Title: Caenorhabditis elegans mrpl-50 Mitochondrial Ribosomal Protein, Large

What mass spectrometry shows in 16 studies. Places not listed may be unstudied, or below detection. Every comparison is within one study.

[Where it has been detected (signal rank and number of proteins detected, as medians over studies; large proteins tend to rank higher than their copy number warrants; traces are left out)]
whole animal; #1200 of 5000 (3 studies, 1000 to 2400)
whole body; #1900 of 5100 (4 studies, 990 to 2700)
whole organism; #1800 of 4500 (5 studies, 1200 to 3000)
young adult; #2000 of 5200 (2 studies, 1600 to 2400)
gonad; #1400 of 2500 (1 study)
larva; #1800 of 3300 (1 study)

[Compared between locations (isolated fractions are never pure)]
Caenorhabditis elegans | gonad vs intestine, single-worm tissue | 3x higher (n=6)